Proteins of retina from Oat heterozygous control mice (1 to 203 of 4477)

Whole retinas were taken from mice carrying one disrupted copy of Oat, the gene for mitochondrial ornithine aminotransferase, and used as controls for Oat-deficient animals. Complete loss of this enzyme causes gyrate atrophy, a progressive chorioretinal degeneration that ends in blindness.

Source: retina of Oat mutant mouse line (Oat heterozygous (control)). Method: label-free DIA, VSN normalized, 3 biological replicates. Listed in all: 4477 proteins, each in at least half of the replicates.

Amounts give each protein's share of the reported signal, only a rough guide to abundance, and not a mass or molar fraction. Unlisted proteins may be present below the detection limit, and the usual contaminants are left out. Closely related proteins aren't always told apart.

Pkm (Pyruvate kinase PKM) [P52480]: 32000 ppm; H4c1 (Histone H4) [P62806]: 22000 ppm; Sag (S-arrestin) [P20443]: 21000 ppm; Ckb (Creatine kinase B-type) [Q04447]: 20000 ppm; Atp5f1b (ATP synthase F(1) complex catalytic subunit beta, mitochondrial) [P56480]: 17000 ppm; Gnat1 (Guanine nucleotide-binding protein G(t) subunit alpha-1) [P20612]: 16000 ppm; Atp5f1a (ATP synthase F(1) complex subunit alpha, mitochondrial) [Q03265]: 16000 ppm; Eno1 (Alpha-enolase) [P17182]: 15000 ppm; Tuba1a (Tubulin alpha-1A chain) [P68369]: 12000 ppm; Ldha (L-lactate dehydrogenase A chain) [P06151]: 12000 ppm; Pgk1 (Phosphoglycerate kinase 1) [P09411]: 9600 ppm; Aldoa (Fructose-bisphosphate aldolase A) [P05064]: 9100 ppm; Cltc (Clathrin heavy chain 1) [Q68FD5]: 9100 ppm; Vim (Vimentin) [P20152]: 9000 ppm; Got1 (Aspartate aminotransferase, cytoplasmic) [P05201]: 8400 ppm; Gna13 (Guanine nucleotide-binding protein subunit alpha-13) [P27601]: 7700 ppm; Actb (Actin, cytoplasmic 1) [P60710]: 7500 ppm; Hsp90aa1 (Heat shock protein HSP 90-alpha) [P07901]: 7400 ppm; Tpi1 (Triosephosphate isomerase) [P17751]: 7300 ppm.
Mdh2 (Malate dehydrogenase, mitochondrial) [P08249]: 6900 ppm; Mdh1 (Malate dehydrogenase, cytoplasmic) [P14152]: 6600 ppm; Gpi (Glucose-6-phosphate isomerase) [P06745]: 6600 ppm; Hspa8 (Heat shock cognate 71 kDa protein) [P63017]: 6500 ppm; Prdx6 (Peroxiredoxin-6) [O08709]: 6300 ppm; Ppia (Peptidyl-prolyl cis-trans isomerase A) [P17742]: 6200 ppm; Vdac1 (Non-selective voltage-gated ion channel VDAC1) [Q60932]: 6200 ppm; Glul (Glutamine synthetase) [P15105]: 5900 ppm; Nsf (Vesicle-fusing ATPase) [P46460]: 5700 ppm; Aco2 (Aconitate hydratase, mitochondrial) [Q99KI0]: 5600 ppm; Dync1h1 (Cytoplasmic dynein 1 heavy chain 1) [Q9JHU4]: 5300 ppm; Sptan1 (Spectrin alpha chain, non-erythrocytic 1) [P16546]: 5100 ppm; Stxbp1 (Syntaxin-binding protein 1) [O08599]: 5000 ppm; Got2 (Aspartate aminotransferase, mitochondrial) [P05202]: 5000 ppm; Dpysl2 (Dihydropyrimidinase-related protein 2) [O08553]: 4800 ppm; Hnrnpa2b1 (Heterogeneous nuclear ribonucleoproteins A2/B1) [O88569]: 4800 ppm; Rcvrn (Recoverin) [P34057]: 4800 ppm; Slc25a4 (ADP/ATP translocase 1) [P48962]: 4400 ppm; Pebp1 (Phosphatidylethanolamine-binding protein 1) [P70296]: 4400 ppm.
Ubb (Polyubiquitin-B) [P0CG49]: 4400 ppm; Atp1a3 (Sodium/potassium-transporting ATPase subunit alpha-3) [Q6PIC6]: 4300 ppm; Pgam1 (Phosphoglycerate mutase 1) [Q9DBJ1]: 4200 ppm; Rlbp1 (Retinaldehyde-binding protein 1) [Q9Z275]: 4200 ppm; Epb41l2 (Band 4.1-like protein 2) [O70318]: 4100 ppm; Atp6v1a (V-type proton ATPase catalytic subunit A) [P50516]: 3900 ppm; Slc25a5 (ADP/ATP translocase 2) [P51881]: 3900 ppm; Rbp3 (Retinol-binding protein 3) [P49194]: 3800 ppm; H2bc7 (Histone H2B type 1-F/J/L) [P10853]: 3600 ppm; Ywhaz (14-3-3 protein zeta/delta) [P63101]: 3600 ppm; Rho (Rhodopsin) [P15409]: 3500 ppm; Prph2 (Peripherin-2) [P15499]: 3400 ppm; Tkt (Transketolase) [P40142]: 3400 ppm; Hnrnpk (Heterogeneous nuclear ribonucleoprotein K) [P61979]: 3400 ppm; H1-2 (Histone H1.2) [P15864]: 3300 ppm; Sptbn1 (Spectrin beta chain, non-erythrocytic 1) [Q62261]: 3300 ppm; Slc25a3 (Solute carrier family 25 member 3) [Q8VEM8]: 3200 ppm; Atp1a1 (Sodium/potassium-transporting ATPase subunit alpha-1) [Q8VDN2]: 3200 ppm; Ncl (Nucleolin) [P09405]: 3100 ppm.
Crocc (Rootletin) [Q8CJ40]: 3100 ppm; Gng13 (Guanine nucleotide-binding protein G(I)/G(S)/G(O) subunit gamma-13) [Q9JMF3]: 3000 ppm; H1-4 (Histone H1.4) [P43274]: 3000 ppm; Rom1 (Rod outer segment membrane protein 1) [P32958]: 2900 ppm; Uba1 (Ubiquitin-like modifier-activating enzyme 1) [Q02053]: 2900 ppm; Eno2 (Gamma-enolase) [P17183]: 2900 ppm; Rab33b (Ras-related protein Rab-33B) [O35963]: 2900 ppm; Rab15 (Ras-related protein Rab-15) [Q8K386]: 2900 ppm; Ldhb (L-lactate dehydrogenase B chain) [P16125]: 2800 ppm; Dnm1 (Dynamin-1) [P39053]: 2800 ppm; Prdx2 (Peroxiredoxin-2) [Q61171]: 2700 ppm; Vcp (Transitional endoplasmic reticulum ATPase) [Q01853]: 2700 ppm; Rs1 (Retinoschisin) [Q9Z1L4]: 2600 ppm; Aldoc (Fructose-bisphosphate aldolase C) [P05063]: 2600 ppm; Ncam1 (Neural cell adhesion molecule 1) [P13595]: 2500 ppm; Pfkl (ATP-dependent 6-phosphofructokinase, liver type) [P12382]: 2500 ppm; Tubb5 (Tubulin beta-5 chain) [P99024]: 2400 ppm; Trap1 (Heat shock protein 75 kDa, mitochondrial) [Q9CQN1]: 2400 ppm; Ywhae (14-3-3 protein epsilon) [P62259]: 2400 ppm.
Gnao1 (Guanine nucleotide-binding protein G(o) subunit alpha) [P18872]: 2300 ppm; Vdac3 (Non-selective voltage-gated ion channel VDAC3) [Q60931]: 2300 ppm; Hnrnpu (Heterogeneous nuclear ribonucleoprotein U) [Q8VEK3]: 2300 ppm; Syt1 (Synaptotagmin-1) [P46096]: 2300 ppm; Prdx5 (Peroxiredoxin-5, mitochondrial) [P99029]: 2200 ppm; Actbl2 (Beta-actin-like protein 2) [Q8BFZ3]: 2200 ppm; Hba (Hemoglobin subunit alpha) [P01942]: 2200 ppm; Hspa5 (Endoplasmic reticulum chaperone BiP) [P20029]: 2200 ppm; Glo1 (Lactoylglutathione lyase) [Q9CPU0]: 2100 ppm; Hsp90ab1 (Heat shock protein HSP 90-beta) [P11499]: 2100 ppm; Cs (Citrate synthase, mitochondrial) [Q9CZU6]: 2100 ppm; Ahcy (Adenosylhomocysteinase) [P50247]: 2000 ppm; Hk1 (Hexokinase-1) [P17710]: 2000 ppm; Alb (Albumin) [P07724]: 2000 ppm; Map1b (Microtubule-associated protein 1B) [P14873]: 2000 ppm; Pde6a (Rod cGMP-specific 3',5'-cyclic phosphodiesterase subunit alpha) [P27664]: 2000 ppm; Ran (GTP-binding nuclear protein Ran) [P62827]: 1900 ppm; Atp5f1c (ATP synthase F(1) complex subunit gamma, mitochondrial) [Q91VR2]: 1900 ppm; Vdac2 (Non-selective voltage-gated ion channel VDAC2) [Q60930]: 1800 ppm.
Atp1b2 (Sodium/potassium-transporting ATPase subunit beta-2) [P14231]: 1800 ppm; Pdia3 (Protein disulfide-isomerase A3) [P27773]: 1800 ppm; Slc2a1 (Solute carrier family 2, facilitated glucose transporter member 1) [P17809]: 1800 ppm; Grk1 (Rhodopsin kinase GRK1) [Q9WVL4]: 1800 ppm; Hnrnpd (Heterogeneous nuclear ribonucleoprotein D0) [Q60668]: 1700 ppm; Cct8 (T-complex protein 1 subunit theta) [P42932]: 1700 ppm; Atp1b1 (Sodium/potassium-transporting ATPase subunit beta-1) [P14094]: 1700 ppm; Abca4 (Retinal-specific phospholipid-transporting ATPase ABCA4) [O35600]: 1700 ppm; Hsp90b1 (Endoplasmin) [P08113]: 1700 ppm; Anp32a (Acidic leucine-rich nuclear phosphoprotein 32 family member A) [O35381]: 1700 ppm; Gdi1 (Rab GDP dissociation inhibitor alpha) [P50396]: 1700 ppm; Calm1 (Calmodulin-1) [P0DP26]: 1700 ppm; Prdx1 (Peroxiredoxin-1) [P35700]: 1600 ppm; Ca2 (Carbonic anhydrase 2) [P00920]: 1600 ppm; Taldo1 (Transaldolase) [Q93092]: 1600 ppm; Dpysl3 (Dihydropyrimidinase-related protein 3) [Q62188]: 1600 ppm; Anxa5 (Annexin A5) [P48036]: 1600 ppm; Hspa4l (Heat shock 70 kDa protein 4L) [P48722]: 1600 ppm; Cox4i1 (Cytochrome c oxidase subunit 4 isoform 1, mitochondrial) [P19783]: 1600 ppm.
Ndufs1 (NADH-ubiquinone oxidoreductase 75 kDa subunit, mitochondrial) [Q91VD9]: 1600 ppm; Sncb (Beta-synuclein) [Q91ZZ3]: 1500 ppm; Mtco2 (Cytochrome c oxidase subunit 2) [P00405]: 1500 ppm; Acly (ATP-citrate synthase) [Q91V92]: 1500 ppm; Anp32e (Acidic leucine-rich nuclear phosphoprotein 32 family member E) [P97822]: 1500 ppm; Pdc (Phosducin) [Q9QW08]: 1500 ppm; Slc25a12 (Electrogenic aspartate/glutamate antiporter SLC25A12, mitochondrial) [Q8BH59]: 1400 ppm; Ppa1 (Inorganic pyrophosphatase) [Q9D819]: 1400 ppm; Uqcrc1 (Cytochrome b-c1 complex subunit 1, mitochondrial) [Q9CZ13]: 1400 ppm; Sod1 (Superoxide dismutase [Cu-Zn]) [P08228]: 1400 ppm; Ckmt1 (Creatine kinase U-type, mitochondrial) [P30275]: 1400 ppm; Hspd1 (60 kDa heat shock protein, mitochondrial) [P63038]: 1400 ppm; Tuba4a (Tubulin alpha-4A chain) [P68368]: 1400 ppm; Pde6b (Rod cGMP-specific 3',5'-cyclic phosphodiesterase subunit beta) [P23440]: 1400 ppm; Ywhag (14-3-3 protein gamma) [P61982]: 1400 ppm; Rab3a (Ras-related protein Rab-3A) [P63011]: 1400 ppm; Pgm1 (Phosphoglucomutase-1) [Q9D0F9]: 1400 ppm; Lmnb1 (Lamin-B1) [P14733]: 1400 ppm; Hnrnpa3 (Heterogeneous nuclear ribonucleoprotein A3) [Q8BG05]: 1400 ppm.
Ganab (Neutral alpha-glucosidase AB) [Q8BHN3]: 1400 ppm; Eef1a1 (Elongation factor 1-alpha 1) [P10126]: 1300 ppm; Canx (Calnexin) [P35564]: 1300 ppm; Atp5pb (ATP synthase peripheral stalk subunit b, mitochondrial) [Q9CQQ7]: 1300 ppm; Acin1 (Apoptotic chromatin condensation inducer in the nucleus) [Q9JIX8]: 1300 ppm; Tubb4b (Tubulin beta-4B chain) [P68372]: 1300 ppm; Npepps (Puromycin-sensitive aminopeptidase) [Q11011]: 1300 ppm; Calb2 (Calretinin) [Q08331]: 1300 ppm; Rps3 (Small ribosomal subunit protein uS3) [P62908]: 1300 ppm; Gnb1 (Guanine nucleotide-binding protein G(I)/G(S)/G(T) subunit beta-1) [P62874]: 1300 ppm; Impdh1 (Inosine-5'-monophosphate dehydrogenase 1) [P50096]: 1300 ppm; Cand1 (Cullin-associated NEDD8-dissociated protein 1) [Q6ZQ38]: 1300 ppm; Atp6v1b2 (V-type proton ATPase subunit B, brain isoform) [P62814]: 1200 ppm; Abat (4-aminobutyrate aminotransferase, mitochondrial) [P61922]: 1200 ppm; Khsrp (Far upstream element-binding protein 2) [Q3U0V1]: 1200 ppm; Slc12a5 (Solute carrier family 12 member 5) [Q91V14]: 1200 ppm; Hnrnpa1 (Heterogeneous nuclear ribonucleoprotein A1) [P49312]: 1200 ppm; Atp5mf (ATP synthase F(0) complex subunit f, mitochondrial) [P56135]: 1200 ppm; Ddx5 (Probable ATP-dependent RNA helicase DDX5) [Q61656]: 1200 ppm.
Rtn4 (Reticulon-4) [Q99P72]: 1200 ppm; Idh3a (Isocitrate dehydrogenase [NAD] subunit alpha, mitochondrial) [Q9D6R2]: 1100 ppm; Ckm (Creatine kinase M-type) [P07310]: 1100 ppm; Uqcrc2 (Cytochrome b-c1 complex subunit 2, mitochondrial) [Q9DB77]: 1100 ppm; Pygm (Glycogen phosphorylase, muscle form) [Q9WUB3]: 1100 ppm; Hspe1 (10 kDa heat shock protein, mitochondrial) [Q64433]: 1100 ppm; Atp5po (ATP synthase peripheral stalk subunit OSCP, mitochondrial) [Q9DB20]: 1100 ppm; Atp6v0a1 (V-type proton ATPase 116 kDa subunit a 1) [Q9Z1G4]: 1100 ppm; Stx1b (Syntaxin-1B) [P61264]: 1100 ppm; Slc1a3 (Excitatory amino acid transporter 1) [P56564]: 1100 ppm; Slc25a11 (Mitochondrial 2-oxoglutarate/malate carrier protein) [Q9CR62]: 1100 ppm; Glud1 (Glutamate dehydrogenase 1, mitochondrial) [P26443]: 1100 ppm; H3-5 (Histone H3.3C) [P02301]: 1100 ppm; Ndufa4 (Cytochrome c oxidase subunit NDUFA4) [Q62425]: 1100 ppm; Hspa9 (Stress-70 protein, mitochondrial) [P38647]: 1000 ppm; Rpsa (Small ribosomal subunit protein uS2) [P14206]: 1000 ppm; Ube2n (Ubiquitin-conjugating enzyme E2 N) [P61089]: 1000 ppm; Immt (MICOS complex subunit Mic60) [Q8CAQ8]: 1000 ppm; Arf3 (ADP-ribosylation factor 3) [P61205]: 990 ppm.
Eno3 (Beta-enolase) [P21550]: 990 ppm; Hspa4 (Heat shock 70 kDa protein 4) [Q61316]: 980 ppm; Hbb-b1 (Hemoglobin subunit beta-1) [P02088]: 980 ppm; Atp6v0d1 (V-type proton ATPase subunit d 1) [P51863]: 970 ppm; Arl3 (ADP-ribosylation factor-like protein 3) [Q9WUL7]: 970 ppm; Snap25 (Synaptosomal-associated protein 25) [P60879]: 960 ppm; Sucla2 (Succinate--CoA ligase [ADP-forming] subunit beta, mitochondrial) [Q9Z2I9]: 940 ppm; Pygb (Glycogen phosphorylase, brain form) [Q8CI94]: 920 ppm; Hprt1 (Hypoxanthine-guanine phosphoribosyltransferase) [P00493]: 910 ppm; Calr (Calreticulin) [P14211]: 910 ppm; Rab7a (Ras-related protein Rab-7a) [P51150]: 900 ppm; Tubb2a (Tubulin beta-2A chain) [Q7TMM9]: 900 ppm; Ywhaq (14-3-3 protein theta) [P68254]: 890 ppm; H1-5 (Histone H1.5) [P43276]: 890 ppm; Rdh12 (Retinol dehydrogenase 12) [Q8BYK4]: 890 ppm; Sod2 (Superoxide dismutase [Mn], mitochondrial) [P09671]: 880 ppm; Hbb-bs (Beta-globin) [A8DUK4]: 880 ppm; Basp1 (Brain acid soluble protein 1) [Q91XV3]: 870 ppm; Sv2b (Synaptic vesicle glycoprotein 2B) [Q8BG39]: 870 ppm.
Rpl13 (Large ribosomal subunit protein eL13) [P47963]: 870 ppm; Cct4 (T-complex protein 1 subunit delta) [P80315]: 870 ppm; Bsg (Basigin) [P18572]: 870 ppm; Cadps (Calcium-dependent secretion activator 1) [Q80TJ1]: 860 ppm; Syp (Synaptophysin) [Q62277]: 850 ppm; Ddx17 (Probable ATP-dependent RNA helicase DDX17) [Q501J6]: 850 ppm; Hnrnpab (Heterogeneous nuclear ribonucleoprotein A/B) [Q99020]: 850 ppm; Hint1 (Adenosine 5'-monophosphoramidase HINT1) [P70349]: 850 ppm; Cnga1 (Cyclic nucleotide-gated channel alpha-1) [P29974]: 850 ppm; Crym (Ketimine reductase mu-crystallin) [O54983]: 840 ppm; Matr3 (Matrin-3) [Q8K310]: 840 ppm; Hibadh (3-hydroxyisobutyrate dehydrogenase, mitochondrial) [Q99L13]: 840 ppm; Tubb4a (Tubulin beta-4A chain) [Q9D6F9]: 840 ppm.

Rod phototransduction proteins such as S-arrestin, transducin alpha, recoverin, rhodopsin and peripherin-2 rank high, reflecting the large photoreceptor population. Glycolytic enzymes such as pyruvate kinase, enolase and lactate dehydrogenase A are also near the top, in line with the heavily glycolytic retina. Müller glia contribute retinaldehyde-binding protein 1 and glutamine synthetase.